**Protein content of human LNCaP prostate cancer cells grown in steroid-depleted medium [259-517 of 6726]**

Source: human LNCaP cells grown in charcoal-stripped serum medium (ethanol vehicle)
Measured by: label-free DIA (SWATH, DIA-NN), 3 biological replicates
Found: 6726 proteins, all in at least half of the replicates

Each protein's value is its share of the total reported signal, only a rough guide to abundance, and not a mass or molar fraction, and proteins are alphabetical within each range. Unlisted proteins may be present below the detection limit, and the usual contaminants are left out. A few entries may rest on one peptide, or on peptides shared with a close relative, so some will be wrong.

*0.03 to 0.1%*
Very long-chain specific acyl-CoA dehydrogenase, mitochondrial (ACADVL); Acetyl-CoA acetyltransferase, mitochondrial (ACAT1); ATP-citrate synthase (ACLY); Aconitate hydratase, mitochondrial (ACO2); Alpha-actinin-4 (ACTN4); Actin-related protein 2 (ACTR2); Aminoacyl tRNA synthase complex-interacting multifunctional protein 2 (AIMP2); Adenylate kinase isoenzyme 1 (AK1); Adenylate kinase 2, mitochondrial (AK2); Adenylate kinase 4, mitochondrial (AK4).
Aldo-keto reductase family 1 member A1 (AKR1A1); 1,5-anhydro-D-fructose reductase (AKR1E2); Aldehyde dehydrogenase family 16 member A1 (ALDH16A1); Delta-1-pyrroline-5-carboxylate synthase (ALDH18A1); Methylmalonate-semialdehyde/malonate-semialdehyde dehydrogenase [acylating], mitochondrial (ALDH6A1); Fructose-bisphosphate aldolase C (ALDOC); Adipocyte plasma membrane-associated protein (APMAP); ADP-ribosylation factor 4 (ARF4); PRA1 family protein 3 (ARL6IP5); Actin-related protein 2/3 complex subunit 4 (ARPC4).
Asparagine synthetase [glutamine-hydrolyzing] (ASNS); Sarcoplasmic/endoplasmic reticulum calcium ATPase 2 (ATP2A2); ATP synthase F(1) complex subunit gamma, mitochondrial (ATP5F1C); ATP synthase F(1) complex subunit delta, mitochondrial (ATP5F1D); ATP synthase F(0) complex subunit e, mitochondrial (ATP5ME); ATP synthase F(0) complex subunit f, mitochondrial (ATP5MF); ATP synthase peripheral stalk subunit b, mitochondrial (ATP5PB); ATP synthase peripheral stalk subunit d, mitochondrial (ATP5PD); Bromodomain adjacent to zinc finger domain protein 1A (BAZ1A); B-cell receptor-associated protein 31 (BCAP31).
Basigin (BSG); Mitotic checkpoint protein BUB3 (BUB3); Complement component 1 Q subcomponent-binding protein, mitochondrial (C1QBP); Calcyclin-binding protein (CACYBP); Cullin-associated NEDD8-dissociated protein 1 (CAND1); Calnexin (CANX); F-actin-capping protein subunit alpha-1 (CAPZA1); T-complex protein 1 subunit beta (CCT2); T-complex protein 1 subunit gamma (CCT3); T-complex protein 1 subunit delta (CCT4).
T-complex protein 1 subunit epsilon (CCT5); T-complex protein 1 subunit zeta (CCT6A); T-complex protein 1 subunit eta (CCT7); CD320 antigen (CD320); CD9 antigen (CD9); Hsp90 co-chaperone Cdc37 (CDC37); Cold-inducible RNA-binding protein (CIRBP); Cytoskeleton-associated protein 4 (CKAP4); Chloride intracellular channel protein 1 (CLIC1); Carboxymethylenebutenolidase homolog (CMBL).
UMP-CMP kinase (CMPK1); Catechol O-methyltransferase (COMT); Cystatin-B (CSTB); Cytochrome c (CYCS); DAZ-associated protein 1 (DAZAP1); L-xylulose reductase (DCXR); Dolichyl-diphosphooligosaccharide--protein glycosyltransferase 48 kDa subunit (DDOST); Nucleolar RNA helicase 2 (DDX21); ATP-dependent RNA helicase DDX3X (DDX3X); Probable ATP-dependent RNA helicase DDX5 (DDX5).
Dehydrogenase/reductase SDR family member 7 (DHRS7); ATP-dependent RNA helicase A (DHX9); Dihydrolipoyllysine-residue succinyltransferase component of 2-oxoglutarate dehydrogenase complex, mitochondrial (DLST); Dynamin-2 (DNM2); Destrin (DSTN); Cytoplasmic dynein 1 heavy chain 1 (DYNC1H1); 3-beta-hydroxysteroid-Delta(8),Delta(7)-isomerase (EBP); Enoyl-CoA hydratase, mitochondrial (ECHS1); Enoyl-CoA delta isomerase 1, mitochondrial (ECI1); Eukaryotic translation initiation factor 2 subunit 1 (EIF2S1).
Eukaryotic translation initiation factor 2 subunit 3 (EIF2S3); Eukaryotic translation initiation factor 3 subunit H (EIF3H); Eukaryotic translation initiation factor 3 subunit J (EIF3J); Eukaryotic translation initiation factor 4E (EIF4E); Eukaryotic translation initiation factor 4 gamma 1 (EIF4G1); Eukaryotic translation initiation factor 5A-1 (EIF5A); Eukaryotic translation initiation factor 6 (EIF6); ELAV-like protein 1 (ELAVL1); Emerin (EMD); Epoxide hydrolase 1 (EPHX1).
Epiplakin (EPPK1); Bifunctional glutamate/proline--tRNA ligase (EPRS1); Endoplasmic reticulum resident protein 29 (ERP29); S-formylglutathione hydrolase (ESD); RNA-binding protein EWS (EWSR1); Exosome complex component RRP4 (EXOSC2); Protein FAM162A (FAM162A); Phenylalanine--tRNA ligase beta subunit (FARSB); F-box only protein 22 (FBXO22); Flap endonuclease 1 (FEN1).
Fumarate hydratase, mitochondrial (FH); Peptidyl-prolyl cis-trans isomerase FKBP1A (FKBP1A); Peptidyl-prolyl cis-trans isomerase FKBP3 (FKBP3); Filamin-A (FLNA); Glutamate carboxypeptidase 2 (FOLH1); Far upstream element-binding protein 1 (FUBP1); Ras GTPase-activating protein-binding protein 1 (G3BP1); Neutral alpha-glucosidase AB (GANAB); Glycine--tRNA ligase (GARS1); GDP-L-fucose synthase (GFUS).
Gamma-glutamylcyclotransferase (GGCT); Glutamate dehydrogenase 1, mitochondrial (GLUD1); GMP synthase [glutamine-hydrolyzing] (GMPS); Golgin subfamily B member 1 (GOLGB1); Aspartate aminotransferase, cytoplasmic (GOT1); Glyoxylate reductase/hydroxypyruvate reductase (GRHPR); Glutathione synthetase (GSS); Glutathione S-transferase Mu 3 (GSTM3); Glutathione S-transferase omega-1 (GSTO1); Histone H2A type 2-B (H2AC21).
Hydroxyacyl-coenzyme A dehydrogenase, mitochondrial (HADH); Histone deacetylase 1 (HDAC1); Hepatoma-derived growth factor (HDGF); Hexokinase-1 (HK1); Signal peptide peptidase (HM13); Heterogeneous nuclear ribonucleoprotein A3 (HNRNPA3); Heterogeneous nuclear ribonucleoprotein D-like (HNRNPDL); Heterogeneous nuclear ribonucleoprotein F (HNRNPF); Heterogeneous nuclear ribonucleoprotein L (HNRNPL); Heterogeneous nuclear ribonucleoprotein R (HNRNPR).
3-hydroxyacyl-CoA dehydrogenase type-2 (HSD17B10); Peroxisomal multifunctional enzyme type 2 (HSD17B4); Heat shock 70 kDa protein 4 (HSPA4); Heat shock protein 105 kDa (HSPH1); Isoleucine--tRNA ligase, cytoplasmic (IARS1); Isocitrate dehydrogenase [NADP], mitochondrial (IDH2); Integrin-linked kinase-associated serine/threonine phosphatase 2C (ILKAP); Jupiter microtubule associated homolog 1 (JPT1); Jupiter microtubule associated homolog 2 (JPT2); KH domain-containing, RNA-binding, signal transduction-associated protein 1 (KHDRBS1).
Far upstream element-binding protein 2 (KHSRP); Importin subunit beta-1 (KPNB1); Lysosome-associated membrane glycoprotein 1 (LAMP1); Cytosol aminopeptidase (LAP3); La-related protein 1 (LARP1); Lamin-B1 (LMNB1); Lon protease homolog, mitochondrial (LONP1); Leucine-rich PPR motif-containing protein, mitochondrial (LRPPRC); Leucine-rich repeat-containing protein 59 (LRRC59); Amine oxidase [flavin-containing] A (MAOA).
DNA replication licensing factor MCM7 (MCM7); Microsomal glutathione S-transferase 1 (MGST1); Microsomal glutathione S-transferase 2 (MGST2); Moesin (MSN); Cytochrome c oxidase subunit 2 (MT-CO2); Mitochondrial carrier homolog 2 (MTCH2); C-1-tetrahydrofolate synthase, cytoplasmic (MTHFD1); Myosin light polypeptide 6 (MYL6); Unconventional myosin-VI (MYO6); Nascent polypeptide-associated complex subunit alpha, muscle-specific form (NACA).
Asparagine--tRNA ligase, cytoplasmic (NARS1); Nuclear autoantigenic sperm protein (NASP); NAD(P)H-hydrate epimerase (NAXE); Protein NipSnap homolog 1 (NIPSNAP1); Nuclear migration protein nudC (NUDC); Acyl-coenzyme A diphosphatase NUDT19 (NUDT19); Nuclear pore complex protein Nup93 (NUP93); Nuclear transport factor 2 (NUTF2); Obg-like ATPase 1 (OLA1); Succinyl-CoA:3-ketoacid coenzyme A transferase 1, mitochondrial (OXCT1).
Platelet-activating factor acetylhydrolase IB subunit alpha2 (PAFAH1B2); Pterin-4-alpha-carbinolamine dehydratase (PCBD1); Phosphoenolpyruvate carboxykinase [GTP], mitochondrial (PCK2); Protein disulfide-isomerase A4 (PDIA4); Protein disulfide-isomerase A6 (PDIA6); 6-phosphogluconate dehydrogenase, decarboxylating (PGD); Purine nucleoside phosphorylase (PNP); Serine/threonine-protein phosphatase PP1-alpha catalytic subunit (PPP1CA); Serine/threonine-protein phosphatase 2A 65 kDa regulatory subunit A alpha isoform (PPP2R1A); Peroxiredoxin-4 (PRDX4).
Glucosidase 2 subunit beta (PRKCSH); DNA-dependent protein kinase catalytic subunit (PRKDC); Protein arginine N-methyltransferase 1 (PRMT1); Proteasome subunit alpha type-1 (PSMA1); Proteasome subunit alpha type-3 (PSMA3); Proteasome subunit alpha type-4 (PSMA4); Proteasome subunit alpha type-5 (PSMA5); Proteasome subunit alpha type-7 (PSMA7); Proteasome subunit beta type-1 (PSMB1); Proteasome subunit beta type-4 (PSMB4).
Proteasome subunit beta type-6 (PSMB6); 26S proteasome regulatory subunit 7 (PSMC2); Phosphoserine phosphatase (PSPH); Pyrroline-5-carboxylate reductase 1, mitochondrial (PYCR1); Ras-related protein Rab-11B (RAB11B); Ras-related protein Rab-13 (RAB13); Ras-related protein Rab-14 (RAB14); Ras-related protein Rab-7a (RAB7A); Ras-related C3 botulinum toxin substrate 1 (RAC1); UV excision repair protein RAD23 homolog B (RAD23B).
Retinol dehydrogenase 11 (RDH11); Ribosomal protein eL22-like (RPL22L1); Large ribosomal subunit protein uL14 (RPL23); Large ribosomal subunit protein eL28 (RPL28); Large ribosomal subunit protein eL33 (RPL35A); Large ribosomal subunit protein eL39 (RPL39/RPL39P5); Large ribosomal subunit protein uL18 (RPL5); Large ribosomal subunit protein uL6 (RPL9); Large ribosomal subunit protein P1 (RPLP1); Dolichyl-diphosphooligosaccharide--protein glycosyltransferase subunit 1 (RPN1).
Ribonuclease P protein subunit p38 (RPP38); Small ribosomal subunit protein uS19 (RPS15); Small ribosomal subunit protein eS17 (RPS17); Small ribosomal subunit protein uS14 (RPS29); Small ribosomal subunit protein uS7 (RPS5); RUN and FYVE domain-containing protein 1 (RUFY1); RuvB-like 1 (RUVBL1); Small COPII coat GTPase SAR1A (SAR1A); Sterol carrier protein 2 (SCP2); Protein transport protein Sec61 subunit beta (SEC61B).
Septin-9 (SEPTIN9); SERPINE1 mRNA-binding protein 1 (SERBP1); Serpin B6 (SERPINB6); Splicing factor, proline- and glutamine-rich (SFPQ); Sideroflexin-1 (SFXN1); Mitochondrial dicarboxylate carrier (SLC25A10); Mitochondrial 2-oxoglutarate/malate carrier protein (SLC25A11); Structural maintenance of chromosomes protein 2 (SMC2); Small nuclear ribonucleoprotein-associated proteins B and B' (SNRPB); Small nuclear ribonucleoprotein Sm D1 (SNRPD1).
Small nuclear ribonucleoprotein Sm D2 (SNRPD2); Small nuclear ribonucleoprotein F (SNRPF); NHP2-like protein 1 (SNU13); Spermidine synthase (SRM); Signal recognition particle 9 kDa protein (SRP9); Serine/arginine-rich splicing factor 1 (SRSF1); Serine/arginine-rich splicing factor 7 (SRSF7); Translocon-associated protein subunit alpha (SSR1); Stomatin-like protein 2, mitochondrial (STOML2); Activated RNA polymerase II transcriptional coactivator p15 (SUB1).
Surfeit locus protein 4 (SURF4); Heterogeneous nuclear ribonucleoprotein Q (SYNCRIP); Synaptogyrin-2 (SYNGR2); Threonine--tRNA ligase 1, cytoplasmic (TARS1); T-complex protein 1 subunit alpha (TCP1); Protein TFG (TFG); Transferrin receptor protein 1 (TFRC); Translation machinery-associated protein 7 (TMA7); Transmembrane emp24 domain-containing protein 10 (TMED10); Transmembrane emp24 domain-containing protein 9 (TMED9).
Voltage-gated monoatomic cation channel TMEM109 (TMEM109); Lamina-associated polypeptide 2, isoform alpha (TMPO); 182 kDa tankyrase-1-binding protein (TNKS1BP1); Translationally-controlled tumor protein (TPT1); Tubulin beta-2A chain (TUBB2A); Thioredoxin domain-containing protein 17 (TXNDC17); Splicing factor U2AF 35 kDa subunit (U2AF1); Splicing factor U2AF 65 kDa subunit (U2AF2); Ubiquitin-conjugating enzyme E2 D3 (UBE2D3); SUMO-conjugating enzyme UBC9 (UBE2I).
NEDD8-conjugating enzyme Ubc12 (UBE2M); Ubiquitin-conjugating enzyme E2 variant 2 (UBE2V2); Ubiquitin carboxyl-terminal hydrolase isozyme L3 (UCHL3); UDP-glucose 6-dehydrogenase (UGDH); Vacuolar protein sorting-associated protein 35 (VPS35); WD repeat-containing protein 1 (WDR1); Exportin-1 (XPO1); 14-3-3 protein theta (YWHAQ); Zinc finger protein 324A (ZNF324/ZNF324B).